YIPF3 (Protein YIPF3), Gallus gallus

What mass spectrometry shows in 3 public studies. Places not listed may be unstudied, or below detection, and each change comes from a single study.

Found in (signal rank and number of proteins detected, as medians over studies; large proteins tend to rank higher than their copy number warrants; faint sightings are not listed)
bursa of Fabricius (Gallus gallus with Reticuloendotheliosis virus); no. 3400 of 5600 (1 study)
brain; no. 4300 of 6300 (1 study)

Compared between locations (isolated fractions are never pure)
migrasomes (collagen) vs cell body, in Gallus gallus embryo cells: 1.9x higher (n=3)